# Bpifb9a (Vomeromodulin), Mus musculus [Q80XI7]

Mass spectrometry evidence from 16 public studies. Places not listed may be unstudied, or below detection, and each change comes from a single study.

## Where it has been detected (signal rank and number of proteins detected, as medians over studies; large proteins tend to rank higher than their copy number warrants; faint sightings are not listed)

- saliva [#7 of 2700 (1 study)]
- oral lavage [#4 of 200 (1 study)]
- tear fluid [#55 of 1300 (2 studies, 54 to 56)]
- urine [#320 of 620 (4 studies, 110 to 340)]
- forepaw [#920 of 1800 (1 study)]
- bone marrow [#2400 of 6200 (1 study)]
- large intestine [#3400 of 7300 (1 study)]
- intestine [#3700 of 7800 (2 studies, 2700 to 4800)]
- paw skin [#3600 of 6900 (2 studies)]
- stomach [#4100 of 7400 (2 studies, 3500 to 4700)]
- subcutaneous white adipose tissue [#4200 of 6100 (1 study)]

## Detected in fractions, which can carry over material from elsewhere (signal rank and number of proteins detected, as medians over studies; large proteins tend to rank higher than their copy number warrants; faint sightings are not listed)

- bronchoalveolar lavage fluid, extracellular vesicles [#19 of 330 (1 study)]

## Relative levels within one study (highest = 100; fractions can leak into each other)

- spleen 100, bone marrow 88, large intestine 80, stomach 40, down to subcutaneous white adipose tissue 38

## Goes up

- amniotic fluid of mouse fetuses; day 17 vs day 15: 98-fold (n=3)
- amniotic fluid of mouse fetuses; day 17 vs day 11: 110-fold (n=3)
- extracellular vesicles from bronchoalveolar lavage fluid of C57BL/6J mice; ZL0454 vs no inhibitor, both with poly I:C: 6.1-fold (n=6)

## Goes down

- tears of adult female mice; Pax6+/- mutant vs Pax6+/+ control, basal tears: 2.9-fold (n=5)